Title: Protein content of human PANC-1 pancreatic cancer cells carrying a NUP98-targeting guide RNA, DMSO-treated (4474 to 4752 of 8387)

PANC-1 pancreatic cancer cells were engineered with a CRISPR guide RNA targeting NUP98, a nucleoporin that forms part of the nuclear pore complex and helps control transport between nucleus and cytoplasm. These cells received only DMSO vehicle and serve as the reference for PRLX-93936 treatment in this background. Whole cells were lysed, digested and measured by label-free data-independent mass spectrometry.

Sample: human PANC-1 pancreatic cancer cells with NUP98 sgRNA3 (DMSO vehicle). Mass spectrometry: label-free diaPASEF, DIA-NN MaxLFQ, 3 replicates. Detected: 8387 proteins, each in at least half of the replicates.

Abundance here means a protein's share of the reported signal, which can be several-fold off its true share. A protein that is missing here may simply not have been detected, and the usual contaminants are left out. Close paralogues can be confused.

4474. Copine-2 (CPNE2) | 26 ppm
4475. WD repeat-containing protein 81 (WDR81) | 26 ppm
4476. Beta-1,3-galactosyltransferase 6 (B3GALT6) | 26 ppm
4477. Phosphofurin acidic cluster sorting protein 1 (PACS1) | 26 ppm
4478. Histone deacetylase 3 (HDAC3) | 26 ppm
4479. Bax inhibitor 1 (TMBIM6) | 26 ppm
4480. Rapamycin-insensitive companion of mTOR (RICTOR) | 26 ppm
4481. Protein lin-52 homolog (LIN52) | 26 ppm
4482. Peripherin (PRPH) | 26 ppm
4483. TBC1 domain family member 17 (TBC1D17) | 26 ppm
4484. Nuclear transcription factor Y subunit gamma (NFYC) | 26 ppm
4485. Pumilio homolog 2 (PUM2) | 26 ppm
4486. Peroxisomal ATPase PEX6 (PEX6) | 26 ppm
4487. ATP-dependent DNA helicase DDX11 (DDX11) | 26 ppm
4488. Cell cycle control protein 50A (TMEM30A) | 26 ppm
4489. Melanoma-associated antigen D1 (MAGED1) | 26 ppm
4490. NFATC2-interacting protein (NFATC2IP) | 26 ppm
4491. Plexin-D1 (PLXND1) | 26 ppm
4492. Aftiphilin (AFTPH) | 26 ppm
4493. Zinc finger CCCH domain-containing protein 18 (ZC3H18) | 26 ppm
4494. Protein yippee-like 5 (YPEL5) | 26 ppm
4495. CTTNBP2 N-terminal-like protein (CTTNBP2NL) | 26 ppm
4496. Katanin p60 ATPase-containing subunit A1 (KATNA1) | 26 ppm
4497. Leucine-rich repeat-containing protein 14 (LRRC14) | 26 ppm
4498. BRI3-binding protein (BRI3BP) | 26 ppm
4499. Major facilitator superfamily domain-containing protein 10 (MFSD10) | 26 ppm
4500. NF-kappa-B-activating protein (NKAP) | 26 ppm
4501. TAF6-like RNA polymerase II p300/CBP-associated factor-associated factor 65 kDa subunit 6L (TAF6L) | 26 ppm
4502. Splicing factor, suppressor of white-apricot homolog (SFSWAP) | 26 ppm
4503. CWF19-like protein 2 (CWF19L2) | 26 ppm
4504. Unconventional myosin-XIX (MYO19) | 26 ppm
4505. Torsin-3A (TOR3A) | 26 ppm
4506. Serine protease 23 (PRSS23) | 26 ppm
4507. Alsin (ALS2) | 26 ppm
4508. ELMO domain-containing protein 2 (ELMOD2) | 26 ppm
4509. Ras GTPase-activating protein 1 (RASA1) | 26 ppm
4510. Protein-S-isoprenylcysteine O-methyltransferase (ICMT) | 26 ppm
4511. Kelch repeat and BTB domain-containing protein 4 (KBTBD4) | 26 ppm
4512. Aspartate beta-hydroxylase domain-containing protein 1 (ASPHD1) | 26 ppm
4513. Ephexin-1 (NGEF) | 26 ppm
4514. rRNA N(6)-adenosine-methyltransferase METTL5 (METTL5) | 26 ppm
4515. Chromosome alignment-maintaining phosphoprotein 1 (CHAMP1) | 26 ppm
4516. Inosine-5'-monophosphate dehydrogenase 1 (IMPDH1) | 26 ppm
4517. Trafficking protein particle complex subunit 2 (TRAPPC2) | 26 ppm
4518. Ubiquitin-like protein 7 (UBL7) | 26 ppm
4519. Decreased expression in renal and prostate cancer protein (DERPC) | 26 ppm
4520. Kin of IRRE-like protein 1 (KIRREL1) | 26 ppm
4521. Palmitoyltransferase ZDHHC21 (ZDHHC21) | 26 ppm
4522. Pogo transposable element with ZNF domain (POGZ) | 26 ppm
4523. Arf-GAP with Rho-GAP domain, ANK repeat and PH domain-containing protein 1 (ARAP1) | 26 ppm
4524. Casein kinase I isoform delta (CSNK1D) | 26 ppm
4525. ADP-ribosylation factor-like protein 4C (ARL4C) | 26 ppm
4526. AP-5 complex subunit beta-1 (AP5B1) | 26 ppm
4527. Terminal uridylyltransferase 4 (TUT4) | 26 ppm
4528. Retinoic acid receptor RXR-beta (RXRB) | 26 ppm
4529. Proteasome subunit beta type-9 (PSMB9) | 26 ppm
4530. Putative PIP5K1A and PSMD4-like protein (PIPSL) | 26 ppm, detected in 2 of 3
4531. Ribosomal protein S6 kinase alpha-4 (RPS6KA4) | 26 ppm
4532. Protein TASOR (TASOR) | 26 ppm
4533. Lipolysis-stimulated lipoprotein receptor (LSR) | 26 ppm
4534. Cell cycle checkpoint protein RAD1 (RAD1) | 25 ppm
4535. YTH domain-containing protein 1 (YTHDC1) | 25 ppm
4536. EEF1A lysine methyltransferase 1 (EEF1AKMT1) | 25 ppm
4537. Sodium/myo-inositol cotransporter (SLC5A3) | 25 ppm
4538. Transcription initiation factor TFIID subunit 12 (TAF12) | 25 ppm
4539. Rho guanine nucleotide exchange factor 28 (ARHGEF28) | 25 ppm
4540. DNA-directed RNA polymerase III subunit RPC3 (POLR3C) | 25 ppm
4541. Malonate--CoA ligase ACSF3, mitochondrial (ACSF3) | 25 ppm
4542. Dehydrogenase/reductase SDR family member 4 (DHRS4) | 25 ppm
4543. UPF0449 protein C19orf25 (C19orf25) | 25 ppm
4544. Thy-1 membrane glycoprotein (THY1) | 25 ppm
4545. Hereditary hemochromatosis protein (HFE) | 25 ppm
4546. PDZ domain-containing protein 11 (PDZD11) | 25 ppm
4547. TGF-beta-activated kinase 1 and MAP3K7-binding protein 1 (TAB1) | 25 ppm
4548. E3 ubiquitin-protein ligase NEDD4-like (NEDD4L) | 25 ppm
4549. Cytoplasmic polyadenylation element-binding protein 4 (CPEB4) | 25 ppm
4550. Dual specificity tyrosine-phosphorylation-regulated kinase 1B (DYRK1B) | 25 ppm
4551. ATP synthase mitochondrial F1 complex assembly factor 2 (ATPAF2) | 25 ppm
4552. Mediator of RNA polymerase II transcription subunit 17 (MED17) | 25 ppm
4553. Pre-mRNA-processing factor 39 (PRPF39) | 25 ppm
4554. Interleukin-13 receptor subunit alpha-1 (IL13RA1) | 25 ppm
4555. Vacuolar protein sorting-associated protein 11 homolog (VPS11) | 25 ppm
4556. Gem-associated protein 2 (GEMIN2) | 25 ppm
4557. Rho guanine nucleotide exchange factor 16 (ARHGEF16) | 25 ppm
4558. A-kinase anchor protein 1, mitochondrial (AKAP1) | 25 ppm
4559. INO80 complex subunit C (INO80C) | 25 ppm
4560. Glutaredoxin-2, mitochondrial (GLRX2) | 25 ppm
4561. Growth hormone-inducible transmembrane protein (GHITM) | 25 ppm
4562. WD repeat domain phosphoinositide-interacting protein 2 (WIPI2) | 25 ppm
4563. Echinoderm microtubule-associated protein-like 3 (EML3) | 25 ppm
4564. Pleckstrin homology domain-containing family F member 1 (PLEKHF1) | 25 ppm
4565. HAUS augmin-like complex subunit 5 (HAUS5) | 25 ppm
4566. Pre-mRNA-splicing factor SYF2 (SYF2) | 25 ppm
4567. ATP-dependent DNA helicase DDX31 (DDX31) | 25 ppm
4568. Fidgetin-like protein 1 (FIGNL1) | 25 ppm
4569. Zinc finger TRAF-type-containing protein 1 (ZFTRAF1) | 25 ppm
4570. Methylsterol monooxygenase 1 (MSMO1) | 25 ppm
4571. Kelch domain-containing protein 4 (KLHDC4) | 25 ppm
4572. Inositol polyphosphate-5-phosphatase A (INPP5A) | 25 ppm
4573. Ferredoxin-2, mitochondrial (FDX2) | 25 ppm
4574. Folliculin (FLCN) | 25 ppm
4575. TOX high mobility group box family member 4 (TOX4) | 25 ppm
4576. SWI/SNF-related matrix-associated actin-dependent regulator of chromatin subfamily A-like protein 1 (SMARCAL1) | 25 ppm
4577. STAGA complex 65 subunit gamma (SUPT7L) | 25 ppm
4578. Nuclear receptor corepressor 2 (NCOR2) | 25 ppm
4579. Protein LSM14 homolog B (LSM14B) | 25 ppm
4580. Copine-7 (CPNE7) | 25 ppm
4581. DNA-directed RNA polymerase I subunit RPA43 (POLR1F) | 25 ppm
4582. Protein PALS1 (PALS1) | 25 ppm
4583. Agrin (AGRN) | 25 ppm
4584. Mitochondrial import receptor subunit TOM5 homolog (TOMM5) | 25 ppm
4585. Serine/threonine-protein kinase ATR (ATR) | 25 ppm
4586. General transcription factor IIH subunit 5 (GTF2H5) | 25 ppm
4587. Nuclear transcription factor Y subunit alpha (NFYA) | 25 ppm
4588. Mothers against decapentaplegic homolog 5 (SMAD5) | 25 ppm
4589. E3 ubiquitin-protein ligase TRIM65 (TRIM65) | 25 ppm
4590. Nuclear valosin-containing protein-like (NVL) | 25 ppm
4591. Ethanolaminephosphotransferase 1 (SELENOI) | 25 ppm
4592. Phosphorylase b kinase regulatory subunit beta (PHKB) | 25 ppm
4593. Tyrosyl-DNA phosphodiesterase 2 (TDP2) | 25 ppm
4594. Programmed cell death protein 7 (PDCD7) | 25 ppm
4595. E3 ubiquitin-protein ligase RNF126 (RNF126) | 25 ppm
4596. Gamma-adducin (ADD3) | 25 ppm
4597. E3 ubiquitin-protein ligase ZNF598 (ZNF598) | 25 ppm
4598. Receptor-interacting serine/threonine-protein kinase 4 (RIPK4) | 25 ppm
4599. Alpha-1,6-mannosyl-glycoprotein 2-beta-N-acetylglucosaminyltransferase (MGAT2) | 25 ppm
4600. Putative monooxygenase p33MONOX (KIAA1191) | 25 ppm
4601. Ribonuclease P/MRP protein subunit POP5 (POP5) | 25 ppm
4602. Protein unc-93 homolog B1 (UNC93B1) | 25 ppm
4603. Cytochrome c oxidase assembly protein COX16 homolog, mitochondrial (COX16) | 25 ppm
4604. E3 ubiquitin-protein ligase ARIH2 (ARIH2) | 25 ppm
4605. Tyrosine-protein phosphatase non-receptor type 2 (PTPN2) | 25 ppm
4606. Ribonuclease 3 (DROSHA) | 25 ppm
4607. Arginyl-tRNA--protein transferase 1 (ATE1) | 25 ppm
4608. Protein YIPF5 (YIPF5) | 25 ppm
4609. Chromatin assembly factor 1 subunit B (CHAF1B) | 25 ppm
4610. Serine/threonine-protein kinase RIO1 (RIOK1) | 25 ppm
4611. Solute carrier family 35 member E1 (SLC35E1) | 25 ppm
4612. Nucleotide exchange factor SIL1 (SIL1) | 25 ppm
4613. Neurogenic locus notch homolog protein 2 (NOTCH2) | 25 ppm
4614. LIM domain only protein 7 (LMO7) | 25 ppm
4615. Kinesin-like protein KIF20B (KIF20B) | 25 ppm
4616. Rap guanine nucleotide exchange factor 1 (RAPGEF1) | 25 ppm
4617. Deubiquitinating protein VCPIP1 (VCPIP1) | 25 ppm
4618. Ankyrin repeat and LEM domain-containing protein 2 (ANKLE2) | 25 ppm
4619. Microtubule nucleation factor SSNA1 (SSNA1) | 25 ppm
4620. Protein TANC1 (TANC1) | 25 ppm
4621. Sp110 nuclear body protein (SP110) | 25 ppm
4622. Ribonuclease P protein subunit p14 (RPP14) | 25 ppm
4623. Serine-protein kinase ATM (ATM) | 24 ppm
4624. Receptor-type tyrosine-protein phosphatase eta (PTPRJ) | 24 ppm
4625. ASNSD1 upstream open reading frame protein (ASDURF) | 24 ppm
4626. Striatin-4 (STRN4) | 24 ppm
4627. Progesterone-induced-blocking factor 1 (PIBF1) | 24 ppm
4628. Phosphatidate cytidylyltransferase, mitochondrial (TAMM41) | 24 ppm
4629. Cytospin-A (SPECC1L) | 24 ppm
4630. Methionine--tRNA ligase, mitochondrial (MARS2) | 24 ppm
4631. 3'-5' exoribonuclease 1 (ERI1) | 24 ppm
4632. Golgin subfamily A member 5 (GOLGA5) | 24 ppm
4633. Conserved oligomeric Golgi complex subunit 3 (COG3) | 24 ppm
4634. Tyrosine-protein kinase Lyn (LYN) | 24 ppm
4635. WD repeat-containing protein 76 (WDR76) | 24 ppm
4636. Inhibitor of growth protein 2 (ING2) | 24 ppm
4637. Ubiquinol-cytochrome-c reductase complex assembly factor 3 (UQCC3) | 24 ppm
4638. Uroporphyrinogen-III synthase (Mgu) | 24 ppm
4639. TELO2-interacting protein 2 (TTI2) | 24 ppm
4640. Ubiquinone biosynthesis O-methyltransferase, mitochondrial (COQ3) | 24 ppm
4641. Activating signal cointegrator 1 complex subunit 1 (ASCC1) | 24 ppm
4642. Paraneoplastic antigen Ma2 (PNMA2) | 24 ppm
4643. AN1-type zinc finger protein 6 (ZFAND6) | 24 ppm
4644. Beta-centractin (ACTR1B) | 24 ppm
4645. Histone chaperone ASF1B (ASF1B) | 24 ppm
4646. PDZ and LIM domain protein 4 (PDLIM4) | 24 ppm
4647. Zinc finger CCCH domain-containing protein 13 (ZC3H13) | 24 ppm
4648. Origin recognition complex subunit 5 (ORC5) | 24 ppm
4649. Mitochondrial potassium channel ATP-binding subunit (ABCB8) | 24 ppm
4650. Vesicle transport protein SFT2C (SFT2D3) | 24 ppm
4651. BTB/POZ domain-containing protein KCTD5 (KCTD5) | 24 ppm
4652. Nexilin (NEXN) | 24 ppm
4653. Leucine--tRNA ligase, mitochondrial (LARS2) | 24 ppm
4654. RNA-binding protein 6 (RBM6) | 24 ppm
4655. Zinc transporter 7 (SLC30A7) | 24 ppm
4656. E3 ubiquitin-protein ligase HERC2 (HERC2) | 24 ppm
4657. Transforming growth factor-beta receptor-associated protein 1 (TGFBRAP1) | 24 ppm
4658. Patatin-like phospholipase domain-containing protein 2 (PNPLA2) | 24 ppm
4659. Mitochondrial import receptor subunit TOM6 homolog (TOMM6) | 24 ppm
4660. Nuclear receptor-binding factor 2 (NRBF2) | 24 ppm
4661. GDP-fucose protein O-fucosyltransferase 4 (FUT11) | 24 ppm
4662. Golgin subfamily A member 1 (GOLGA1) | 24 ppm
4663. ORM1-like protein 3 (ORMDL3) | 24 ppm
4664. Beta-1,4-galactosyltransferase 7 (B4GALT7) | 24 ppm
4665. Succinate dehydrogenase assembly factor 3, mitochondrial (SDHAF3) | 24 ppm
4666. General transcription factor IIH subunit 3 (GTF2H3) | 24 ppm
4667. Keratinocyte-associated transmembrane protein 2 (KCT2) | 24 ppm
4668. Baculoviral IAP repeat-containing protein 5 (BIRC5) | 24 ppm
4669. Interferon regulatory factor 2-binding protein 1 (IRF2BP1) | 24 ppm
4670. BAG family molecular chaperone regulator 1 (BAG1) | 24 ppm
4671. Death domain-containing protein CRADD (CRADD) | 24 ppm
4672. Ubiquitin-associated domain-containing protein 2 (UBAC2) | 24 ppm
4673. cGMP-inhibited 3',5'-cyclic phosphodiesterase 3B (PDE3B) | 24 ppm
4674. Mitochondrial ubiquitin ligase activator of NFKB 1 (MUL1) | 24 ppm
4675. Dyslexia-associated protein KIAA0319-like protein (KIAA0319L) | 24 ppm
4676. BCL2/adenovirus E1B 19 kDa protein-interacting protein 2 (BNIP2) | 24 ppm
4677. Sulfiredoxin-1 (SRXN1) | 24 ppm
4678. E1A-binding protein p400 (EP400) | 24 ppm
4679. Cdc42 effector protein 4 (CDC42EP4) | 24 ppm
4680. A-kinase anchor protein 10, mitochondrial (AKAP10) | 24 ppm
4681. Phosphatidylinositol 3-kinase catalytic subunit type 3 (PIK3C3) | 24 ppm
4682. Nonsense-mediated mRNA decay factor SMG8 (SMG8) | 24 ppm
4683. Plasmanylethanolamine desaturase 1 (PEDS1) | 24 ppm
4684. Diphthine--ammonia ligase (DPH6) | 24 ppm
4685. Oxysterol-binding protein-related protein 2 (OSBPL2) | 24 ppm
4686. N(4)-(beta-N-acetylglucosaminyl)-L-asparaginase (AGA) | 24 ppm
4687. Mitogen-activated protein kinase kinase kinase 7 (MAP3K7) | 24 ppm
4688. Vacuolar protein sorting-associated protein 37C (VPS37C) | 24 ppm
4689. DDB1- and CUL4-associated factor 1 (DCAF1) | 24 ppm
4690. RWD domain-containing protein 4 (RWDD4) | 24 ppm
4691. 5-cytosine rRNA methyltransferase NSUN4 (NSUN4) | 24 ppm
4692. Protein N-terminal asparagine amidohydrolase (NTAN1) | 24 ppm
4693. Segment polarity protein dishevelled homolog DVL-3 (DVL3) | 24 ppm
4694. Dihydroorotate dehydrogenase (quinone), mitochondrial (DHODH) | 24 ppm
4695. Kinesin-like protein KIF21A (KIF21A) | 24 ppm
4696. Leukocyte receptor cluster member 1 (LENG1) | 24 ppm
4697. ATP-dependent RNA helicase DHX33 (DHX33) | 24 ppm
4698. Protein diaphanous homolog 3 (DIAPH3) | 24 ppm
4699. Acetyl-coenzyme A synthetase 2-like, mitochondrial (ACSS1) | 24 ppm
4700. Long-chain fatty acid transport protein 4 (SLC27A4) | 24 ppm
4701. Tissue alpha-L-fucosidase (FUCA1) | 24 ppm
4702. E3 ubiquitin-protein transferase MAEA (MAEA) | 24 ppm
4703. Tafazzin (TAFAZZIN) | 24 ppm
4704. Vesicle-trafficking protein SEC22a (SEC22A) | 24 ppm
4705. rRNA methyltransferase 1, mitochondrial (MRM1) | 24 ppm
4706. EEF1A lysine methyltransferase 2 (EEF1AKMT2) | 24 ppm
4707. Inositol 1,4,5-trisphosphate-gated calcium channel ITPR1 (ITPR1) | 24 ppm
4708. Ferroptosis suppressor protein 1 (AIFM2) | 24 ppm
4709. Ubiquinone biosynthesis protein COQ9, mitochondrial (COQ9) | 24 ppm
4710. Galactose-1-phosphate uridylyltransferase (GALT) | 24 ppm
4711. Nuclear receptor subfamily 2 group F member 6 (NR2F6) | 24 ppm
4712. Eukaryotic translation initiation factor 1b (EIF1B) | 24 ppm
4713. Exportin-6 (XPO6) | 24 ppm
4714. Protein canopy homolog 4 (CNPY4) | 24 ppm
4715. tRNA wybutosine-synthesizing protein 5 (TYW5) | 24 ppm
4716. Ras-related protein Rab-7L1 (RAB29) | 24 ppm
4717. BolA-like protein 1 (BOLA1) | 24 ppm
4718. Kinetochore-associated protein NSL1 homolog (NSL1) | 24 ppm
4719. Tyrosyl-DNA phosphodiesterase 1 (TDP1) | 24 ppm
4720. tRNA wybutosine-synthesizing protein 3 homolog (TYW3) | 24 ppm
4721. Neutral amino acid transporter A (SLC1A4) | 23 ppm
4722. TNF receptor-associated factor 2 (TRAF2) | 23 ppm
4723. Transcription initiation factor TFIID subunit 7 (TAF7) | 23 ppm
4724. UPF0669 protein C6orf120 (C6orf120) | 23 ppm
4725. Butyrophilin subfamily 2 member A1 (BTN2A1) | 23 ppm
4726. DNA dC->dU-editing enzyme APOBEC-3B (APOBEC3B) | 23 ppm
4727. Phosphatidylserine synthase 1 (PTDSS1) | 23 ppm
4728. Small nuclear ribonucleoprotein-associated protein N (SNRPN) | 23 ppm
4729. DET1- and DDB1-associated protein 1 (DDA1) | 23 ppm
4730. Oxysterol-binding protein-related protein 10 (OSBPL10) | 23 ppm
4731. Cyclin-dependent kinase 13 (CDK13) | 23 ppm
4732. Mitochondrial peptide methionine sulfoxide reductase (MSRA) | 23 ppm
4733. Zinc finger protein 330 (ZNF330) | 23 ppm
4734. Zinc finger protein 292 (ZNF292) | 23 ppm
4735. Bromodomain-containing protein 9 (BRD9) | 23 ppm
4736. Sin3 histone deacetylase corepressor complex component SDS3 (SUDS3) | 23 ppm
4737. Ubiquitin-associated protein 1 (UBAP1) | 23 ppm
4738. B-cell CLL/lymphoma 9-like protein (BCL9L) | 23 ppm
4739. CDK2-associated and cullin domain-containing protein 1 (CACUL1) | 23 ppm
4740. Transmembrane emp24 domain-containing protein 1 (TMED1) | 23 ppm
4741. Breast cancer metastasis-suppressor 1 (BRMS1) | 23 ppm
4742. Junctional cadherin 5-associated protein (JCAD) | 23 ppm
4743. RNA N(6)-adenosine-methyltransferase METTL16 (METTL16) | 23 ppm
4744. Protein odr-4 homolog (ODR4) | 23 ppm
4745. UPF0690 protein C1orf52 (C1orf52) | 23 ppm
4746. Kinesin light chain 4 (KLC4) | 23 ppm
4747. Hydroxyacyl-thioester dehydratase type 2, mitochondrial (HTD2) | 23 ppm
4748. Nucleolus and neural progenitor protein (NEPRO) | 23 ppm
4749. Zinc finger protein 280C (ZNF280C) | 23 ppm
4750. E3 ubiquitin-protein ligase DZIP3 (DZIP3) | 23 ppm
4751. TRAF3-interacting protein 1 (TRAF3IP1) | 23 ppm
4752. Fasciculation and elongation protein zeta-2 (FEZ2) | 23 ppm